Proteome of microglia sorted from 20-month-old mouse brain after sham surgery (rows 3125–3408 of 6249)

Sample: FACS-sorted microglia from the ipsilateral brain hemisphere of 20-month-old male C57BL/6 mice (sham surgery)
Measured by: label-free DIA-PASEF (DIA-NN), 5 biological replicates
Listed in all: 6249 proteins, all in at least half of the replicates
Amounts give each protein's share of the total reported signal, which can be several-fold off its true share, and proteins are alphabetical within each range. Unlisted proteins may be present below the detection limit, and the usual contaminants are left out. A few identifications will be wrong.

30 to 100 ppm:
RIKEN cDNA 9930111J21 gene 2 (9930111J21Rik2) [Q5SVP2]; Mth938 domain-containing protein (Aamdc) [Q8R0P4]; ATP-binding cassette sub-family D member 3 (Abcd3) [P55096]; ATP-binding cassette sub-family F member 2 (Abcf2) [Q99LE6]; Acyl-coenzyme A thioesterase 9, mitochondrial (Acot9) [Q9R0X4]; Long-chain-fatty-acid--CoA ligase 6 (Acsl6) [Q91WC3]; Actin-related protein 10 (Actr10) [Q9QZB7]; Adhesion G protein-coupled receptor E1 (Adgre1) [Q61549]; Dolichyl-phosphate beta-glucosyltransferase (Alg5) [Q9DB25]; AMP deaminase 2 (Ampd2) [Q9DBT5]; AP-3 complex subunit delta-1 (Ap3d1) [O54774]; Apolipoprotein D (Apod) [P51910]; MICOS complex subunit Mic27 (Apool) [Q78IK4]; DCC-interacting protein 13-alpha (Appl1) [Q8K3H0]; Rho guanine nucleotide exchange factor 12 (Arhgef12) [Q8R4H2]; AT-rich interactive domain-containing protein 4A (Arid4a) [F8VPQ2]; ADP-ribosylation factor-like protein 5A (Arl5a) [Q80ZU0]; ADP-ribosylation factor-like protein 6-interacting protein 1 (Arl6ip1) [Q9JKW0]; ADP-ribosylation factor-like protein 6-interacting protein 4 (Arl6ip4) [Q9JM93].
Splicing regulator ARVCF (Arvcf) [P98203]; Activating transcription factor 7-interacting protein 1 (Atf7ip) [Q7TT18]; Autophagy protein 5 (Atg5) [Q99J83]; V-type proton ATPase 116 kDa subunit a 2 (Atp6v0a2) [P15920]; Ataxin-3 (Atxn3) [Q9CVD2]; von Willebrand factor A domain-containing protein 5A (AW551984) [Q8BGF0]; Beta-1,4-galactosyltransferase 1 (B4galt1) [P15535]; BRISC and BRCA1-A complex member 2 (Babam2) [Q8K3W0]; Large proline-rich protein BAG6 (Bag6) [Q9Z1R2]; Carotenoid-cleaving dioxygenase, mitochondrial (Bco2) [Q99NF1]; BRD4-interacting chromatin-remodeling complex-associated protein (Bicra) [F8VPZ9]; Biogenesis of lysosome-related organelles complex 1 subunit 5 (Bloc1s5) [Q8R015]; Polycomb complex protein BMI-1 (Bmi1) [P25916]; BLOC-1-related complex subunit 6 (Borcs6) [Q9D6W8]; Bromodomain PHD finger transcription factor (Bptf) [A2A654]; Bromodomain-containing protein 2 (Brd2) [Q7JJ13]; Bromodomain-containing protein 8 (Brd8) [Q8R3B7]; B-TFIID TATA-box binding protein associated factor 1 (Btaf1) [E9QAE3]; Caspase activity and apoptosis inhibitor 1 (Caap1) [Q8VDY9].
Calpain-1 catalytic subunit (Capn1) [O35350]; Calcium-regulated heat stable protein 1 (Carhsp1) [Q9CR86]; Cerebellin-2 (Cbln2) [Q8BGU2]; Chromobox protein homolog 8 (Cbx8) [Q9QXV1]; G1/S-specific cyclin-D1 (Ccnd1) [P25322]; Copper chaperone for superoxide dismutase (Ccs) [Q9WU84]; CDP-diacylglycerol--inositol 3-phosphatidyltransferase (Cdipt) [Q8VDP6]; CDK5 regulatory subunit-associated protein 3 (Cdk5rap3) [Q99LM2]; Cell cycle exit and neuronal differentiation protein 1 (Cend1) [Q9JKC6]; Complement factor H (Cfh) [P06909]; MICOS complex subunit Mic25 (Chchd6) [Q91VN4]; Chromodomain-helicase-DNA-binding protein 8 (Chd8) [Q09XV5]; Protein Churchill (Churc1) [Q6DG52]; Calponin-2 (Cnn2) [Q08093]; CCR4-NOT transcription complex subunit 7 (Cnot7) [Q60809]; Carboxypeptidase D (Cpd) [O89001]; Complement component receptor 1-like protein (Cr1l) [Q64735]; CST complex subunit CTC1 (Ctc1) [Q5SUQ9]; Cullin-1 (Cul1) [Q9WTX6].
Copper homeostasis protein cutC homolog (Cutc) [Q9D8X1]; Dynactin subunit 6 (Dctn6) [Q9WUB4]; Probable ATP-dependent RNA helicase DDX41 (Ddx41) [Q91VN6]; Probable ATP-dependent RNA helicase DDX47 (Ddx47) [Q9CWX9]; Pre-mRNA-splicing factor ATP-dependent RNA helicase PRP16 (Dhx38) [Q80X98]; DnaJ homolog subfamily A member 3, mitochondrial (Dnaja3) [Q99M87]; DnaJ homolog subfamily C member 1 (Dnajc1) [Q61712]; DnaJ homolog subfamily C member 2 (Dnajc2) [P54103]; Dedicator of cytokinesis protein 1 (Dock1) [Q8BUR4]; Developmentally-regulated GTP-binding protein 1 (Drg1) [P32233]; Eukaryotic elongation factor 2 kinase (Eef2k) [O08796]; Eukaryotic translation initiation factor 5B (Eif5b) [Q05D44]; Elongin-A (Eloa) [Q8CB77]; ER membrane protein complex subunit 3 (Emc3) [Q99KI3]; Ribosomal RNA small subunit methyltransferase NEP1 (Emg1) [O35130]; Echinoderm microtubule-associated protein-like 2 (Eml2) [Q7TNG5]; Protein 4.1 (Epb41) [P48193]; ETS domain-containing transcription factor ERF (Erf) [P70459]; Endoplasmic reticulum-Golgi intermediate compartment protein 3 (Ergic3) [Q9CQE7].
Erlin-1 (Erlin1) [Q91X78]; Exostosin-like 3 (Extl3) [Q9WVL6]; Oxaloacetate tautomerase FAHD1, mitochondrial (Fahd1) [Q8R0F8]; Protein FAM114A2 (Fam114a2) [Q8VE88]; F-box only protein 4 (Fbxo4) [Q8CHQ0]; IgG receptor FcRn large subunit p51 (Fcgrt) [Q61559]; Protein flightless-1 homolog (Flii) [Q9JJ28]; Flotillin-1 (Flot1) [O08917]; Ketosamine-3-kinase (Fn3krp) [Q8K274]; Protein FRG1 (Frg1) [P97376]; Tissue alpha-L-fucosidase (Fuca1) [Q99LJ1]; Polypeptide N-acetylgalactosaminyltransferase 2 (Galnt2) [Q6PB93]; N-acetylgalactosaminyltransferase 7 (Galnt7) [Q80VA0]; GRIP and coiled-coil domain-containing protein 2 (Gcc2) [Q8CHG3]; Glutaryl-CoA dehydrogenase, mitochondrial (Gcdh) [Q60759]; Elongation factor G, mitochondrial (Gfm1) [Q8K0D5]; Glycerol kinase (Gk) [Q64516]; Guanine nucleotide-binding protein subunit alpha-15 (Gna15) [P30678]; Guanine nucleotide-binding protein-like 3 (Gnl3) [Q8CI11].
GPI-anchor transamidase component GPAA1 (Gpaa1) [Q9WTK3]; Gephyrin (Gphn) [Q8BUV3]; Beta-adrenergic receptor kinase 1 (Grk2) [Q99MK8]; Maleylacetoacetate isomerase (Gstz1) [Q9WVL0]; General transcription factor IIH subunit 1 (Gtf2h1) [Q9DBA9]; General transcription factor IIIC, polypeptide 3 (Gtf3c3) [Q3TMP1]; GTP-binding protein 1 (Gtpbp1) [O08582]; Protein HEXIM1 (Hexim1) [Q8R409]; Homeobox-containing protein 1 (Hmbox1) [Q8BJA3]; High mobility group nucleosome-binding domain-containing protein 3 (Hmgn3) [Q9DCB1]; GTPase HRas (Hras) [Q61411]; Interferon-induced protein with tetratricopeptide repeats 3 (Ifit3) [Q64345]; Alpha-internexin (Ina) [P46660]; Integrator complex subunit 10 (Ints10) [Q8K2A7]; T-cell immunomodulatory protein (Itfg1) [Q99KW9]; Integral membrane protein 2C (Itm2c) [Q91VK4]; Intersectin-2 (Itsn2) [Q9Z0R6]; Influenza virus NS1A-binding protein homolog (Ivns1abp) [Q920Q8]; Protein jagunal homolog 1 (Jagn1) [Q5XKN4].
Probable JmjC domain-containing histone demethylation protein 2C (Jmjd1c) [Q69ZK6]; Transcription factor Jun (Jun) [P05627]; Lysine-specific demethylase 3B (Kdm3b) [Q6ZPY7]; Kinesin light chain 2 (Klc2) [O88448]; Kinesin light chain 4 (Klc4) [Q9DBS5]; Kynurenine--oxoglutarate transaminase 3 (Kyat3) [Q71RI9]; Lactotransferrin (Ltf) [P08071]; alpha-1,2-Mannosidase (Man1c1) [Q6NXK9]; Dual specificity mitogen-activated protein kinase kinase 2 (Map2k2) [Q63932]; Protein max (Max) [P28574]; DNA replication licensing factor MCM2 (Mcm2) [P97310]; Mediator of DNA damage checkpoint protein 1 (Mdc1) [Q5PSV9]; Mediator of RNA polymerase II transcription subunit 10 (Med10) [Q9CXU0]; Mediator of RNA polymerase II transcription subunit 15 (Med15) [Q924H2]; Mediator of RNA polymerase II transcription subunit 21 (Med21) [Q9CQ39]; Major facilitator superfamily domain-containing protein 10 (Mfsd10) [Q9D2V8]; MICOS complex subunit Mic10 (Micos10) [Q7TNS2]; MAP kinase-interacting serine/threonine-protein kinase 1 (Mknk1) [O08605]; Carbohydrate-responsive element-binding protein (Mlxipl) [Q99MZ3].
Large ribosomal subunit protein mL38 (Mrpl38) [Q8K2M0]; Small ribosomal subunit protein mS26 (Mrps26) [Q80ZS3]; Small ribosomal subunit protein mS31 (Mrps31) [Q61733]; Small ribosomal subunit protein uS9m (Mrps9) [Q9D7N3]; Mitochondrial fission regulator 1-like (Mtfr1l) [Q9CWE0]; Methionine synthase (Mtr) [A6H5Y3]; NGFI-A-binding protein 1 (Nab1) [Q61122]; RNA cytidine acetyltransferase (Nat10) [Q8K224]; Arylamine N-acetyltransferase 2 (Nat2) [P50295]; Protein NATD1 (Natd1) [Q9DBW3]; Neural cell adhesion molecule 1 (Ncam1) [P13595]; BOS complex subunit NCLN (Ncln) [Q8VCM8]; NADH dehydrogenase [ubiquinone] 1 alpha subcomplex assembly factor 4 (Ndufaf4) [Q9D1H6]; NADH:ubiquinone oxidoreductase core subunit V3 (Ndufv3) [Q3U422]; Nuclear transcription factor Y subunit alpha (Nfya) [P23708]; Nucleolar protein 16 (Nop16) [Q9CPT5]; 28S rRNA (cytosine-C(5))-methyltransferase (Nop2) [Q922K7]; Ribosyldihydronicotinamide dehydrogenase [quinone] (Nqo2) [Q9JI75]; Nardilysin (Nrdc) [Q8BHG1].
5'-nucleotidase domain-containing protein 1 (Nt5dc1) [Q8C5P5]; Cytosolic Fe-S cluster assembly factor NUBP1 (Nubp1) [Q9R060]; Iron-sulfur cluster transfer protein NUBPL (Nubpl) [Q9CWD8]; NudC domain-containing protein 3 (Nudcd3) [Q8R1N4]; Optic atrophy 3 protein homolog (Opa3) [Q505D7]; Oxysterol-binding protein-related protein 1 (Osbpl1a) [Q91XL9]; Mitochondrial import inner membrane translocase subunit TIM16 (Pam16) [Q9CQV1]; Programmed cell death protein 4 (Pdcd4) [Q61823]; [Pyruvate dehydrogenase (acetyl-transferring)] kinase isozyme 2, mitochondrial (Pdk2) [Q9JK42]; Peroxisomal targeting signal 1 receptor (Pex5) [O09012]; Polyhomeotic-like protein 3 (Phc3) [Q8CHP6]; PHD finger protein 10 (Phf10) [Q9D8M7]; PHD and RING finger domain-containing protein 1 (Phrf1) [A6H619]; 1-phosphatidylinositol 4,5-bisphosphate phosphodiesterase beta-2 (Plcb2) [A3KGF7]; Inactive phospholipase C-like protein 2 (Plcl2) [Q8K394]; Plectin (Plec) [Q9QXS1]; Plastin-3 (Pls3) [Q99K51]; Plexin-B1 (Plxnb1) [Q8CJH3]; Ribonuclease P protein subunit p29 (Pop4) [Q9CR08].
Peptidyl-prolyl cis-trans isomerase F, mitochondrial (Ppif) [Q99KR7]; Serine/threonine-protein phosphatase 2A 56 kDa regulatory subunit (Ppp2r5d) [Q7TNL5]; Pre-mRNA-processing factor 39 (Prpf39) [Q8K2Z2]; Ribose-phosphate pyrophosphokinase 1 (Prps1) [Q9D7G0]; Phosphoribosyl pyrophosphate synthase-associated protein 1 (Prpsap1) [Q9D0M1]; Exopolyphosphatase PRUNE1 (Prune1) [Q8BIW1]; PSME3-interacting protein (Psme3ip1) [Q91WE2]; Proteasome inhibitor PI31 subunit (Psmf1) [Q8BHL8]; Phosphatidylinositol 3,4,5-trisphosphate 3-phosphatase and dual-specificity protein phosphatase PTEN (Pten) [O08586]; Prostaglandin E synthase 2 (Ptges2) [Q8BWM0]; Prostaglandin reductase 1 (Ptgr1) [Q91YR9]; Tyrosine-protein phosphatase non-receptor type 23 (Ptpn23) [Q6PB44]; Pseudouridylate synthase 1 homolog (Pus1) [Q9WU56]; tRNA pseudouridine synthase Pus10 (Pus10) [Q9D3U0]; Parvalbumin alpha (Pvalb) [P32848]; Ashwin (Q922M7); Ras-related protein Rab-39A (Rab39a) [Q8BHD0]; Rab5 GDP/GTP exchange factor (Rabgef1) [Q9JM13]; Geranylgeranyl transferase type-2 subunit alpha (Rabggta) [Q9JHK4].
Ran-binding protein 10 (Ranbp10) [Q6VN19]; RAS protein activator like-3 (Rasal3) [Q8C2K5]; RB1-inducible coiled-coil protein 1 (Rb1cc1) [Q9ESK9]; RanBP-type and C3HC4-type zinc finger-containing protein 1 (Rbck1) [Q9WUB0]; Recombining binding protein suppressor of hairless (Rbpj) [P31266]; E3 ubiquitin-protein ligase RBX1 (Rbx1) [P62878]; Receptor expression-enhancing protein 3 (Reep3) [Q99KK1]; Reticulophagy regulator 1 (Retreg1) [Q8VE91]; Replication factor C subunit 3 (Rfc3) [Q8R323]; Riboflavin kinase (Rfk) [Q8CFV9]; Regulator of G-protein signaling 14 (Rgs14) [P97492]; Antiviral innate immune response receptor RIG-I (Rigi) [Q6Q899]; Ras and Rab interactor 3 (Rin3) [P59729]; Ribosomal oxygenase 1 (Riox1) [Q9JJF3]; Ribonuclease H2 subunit A (Rnaseh2a) [Q9CWY8]; Ribulose-phosphate 3-epimerase (Rpe) [Q8VEE0]; Large ribosomal subunit protein uL29 (Rpl35) [Q6ZWV7]; Small ribosomal subunit protein uS19 (Rps15) [P62843]; Small ribosomal subunit protein eS26 (Rps26) [P62855].
Ribosomal RNA-processing protein 7 homolog A (Rrp7a) [Q9D1C9]; U3 small nucleolar RNA-interacting protein 2 (Rrp9) [Q91WM3]; Retinoic acid receptor RXR-beta (Rxrb) [P28704]; Protein S100-A1 (S100a1) [P56565]; Protein S100-A8 (S100a8) [P27005]; Protein SAAL1 (Saal1) [Q9D2C2]; SAM domain-containing protein SAMSN-1 (Samsn1) [P57725]; Saccharopine dehydrogenase-like oxidoreductase (Sccpdh) [Q8R127]; Protein transport protein Sec61 subunit alpha isoform 1 (Sec61a1) [P61620]; Translocation protein SEC63 homolog (Sec63) [Q8VHE0]; Sentrin-specific protease 7 (Senp7) [Q8BUH8]; Leukocyte elastase inhibitor A (Serpinb1a) [Q9D154]; SAGA-associated factor 29 (Sgf29) [Q9DA08]; Shiftless antiviral inhibitor of ribosomal frameshifting protein homolog (Shfl) [Q8CAK3]; Vesicular glutamate transporter 1 (Slc17a7) [Q3TXX4]; Solute carrier family 4 (anion exchanger), member 1, adaptor protein (Slc4a1ap) [E9Q585]; Electrogenic sodium bicarbonate cotransporter 1 (Slc4a4) [O88343]; STE20-like serine/threonine-protein kinase (Slk) [O54988]; Pre-mRNA-splicing factor SLU7 (Slu7) [Q8BHJ9].
SWI/SNF-related matrix-associated actin-dependent regulator of chromatin subfamily D member 1 (Smarcd1) [Q61466]; Stannin (Snn) [P61807]; Sorting nexin-4 (Snx4) [Q91YJ2]; Sorbin and SH3 domain-containing protein 1 (Sorbs1) [Q62417]; SPARC-like protein 1 (Sparcl1) [P70663]; Spindlin-1 (Spin1) [Q61142]; SPRY domain-containing protein 7 (Spryd7) [Q3TFQ1]; SRC kinase signaling inhibitor 1 (Srcin1) [Q9QWI6]; Signal transducer and transcription activator 6 (Stat6) [P52633]; Serine/threonine-protein kinase 26 (Stk26) [Q99JT2]; Striatin-3 (Strn3) [Q9ERG2]; Syntaxin-16 (Stx16) [Q8BVI5]; Syntaxin-5 (Stx5) [Q8K1E0]; Syntaxin-binding protein 3 (Stxbp3) [Q60770]; SURP and G-patch domain-containing protein 1 (Sugp1) [Q8CH02]; Sulfotransferase 1A1 (Sult1a1) [P52840]; Sulfite oxidase, mitochondrial (Suox) [Q8R086]; Transcription elongation factor SPT4-A (Supt4h1a/Supt4h1b) [P63271]; Surfeit locus protein 6 (Surf6) [P70279].
Synergin gamma (Synrg) [Q5SV85]; Serine/threonine-protein kinase TAO3 (Taok3) [Q8BYC6]; TBC1 domain family member 9B (Tbc1d9b) [Q5SVR0]; Transforming growth factor beta-1 proprotein (Tgfb1) [P04202]; Acyl-coenzyme A thioesterase THEM4 (Them4) [Q3UUI3]; Toll-like receptor 9 (Tlr9) [Q9EQU3]; Trimethyllysine dioxygenase, mitochondrial (Tmlhe) [Q91ZE0]; Torsin-1B (Tor1b) [Q9ER41]; Torsin-3A (Tor3a) [Q9ER38]; Trafficking protein particle complex subunit 13 (Trappc13) [Q3TIR1]; Tripartite motif-containing protein 3 (Trim3) [Q9R1R2]; Tetratricopeptide repeat protein 33 (Ttc33) [Q9D6K7]; Tetratricopeptide repeat protein 4 (Ttc4) [Q8R3H9]; Gamma-tubulin complex component 2 (Tubgcp2) [Q921G8]; Ubiquitin-associated domain-containing protein 2 (Ubac2) [Q8R1K1]; Ubiquitin-associated protein 1 (Ubap1) [Q8BH48]; Ubiquitin-conjugating enzyme E2 R2 (Ube2r2) [Q6ZWZ2]; E3 ubiquitin-protein ligase UBR5 (Ubr5) [Q80TP3]; Ufm1-specific protease 2 (Ufsp2) [Q99K23].
Unconventional prefoldin RPB5 interactor (Uri1) [Q3TLD5]; Ubiquitin-related modifier 1 (Urm1) [Q9D2P4]; U3 small nucleolar RNA-associated protein 15 homolog (Utp15) [Q8C7V3]; Protein virilizer homolog (Virma) [A2AIV2]; Vacuolar protein sorting-associated protein 33B (Vps33b) [P59016]; WD repeat-containing protein 44 (Wdr44) [Q6NVE8]; WD repeat-containing protein 70 (Wdr70) [Q3TWF6]; Protein Wiz (Wiz) [O88286]; X-linked lymphocyte-regulated protein PM1 (Xlr) [P05531]; Exportin-7 (Xpo7) [Q9EPK7]; DNA repair protein XRCC1 (Xrcc1) [Q60596]; YEATS domain-containing protein 4 (Yeats4) [Q9CR11]; Protein yippee-like 5 (Ypel5) [P62700]; Zinc finger CCCH domain-containing protein 15 (Zc3h15) [Q3TIV5]; E3 ubiquitin-protein ligase ZFP91 (Zfp91) [Q62511]; Zinc finger protein-like 1 (Zfpl1) [Q9DB43]; Zinc finger protein 148 (Znf148) [Q61624]; Zinc finger protein 532 (Znf532) [Q6NXK2].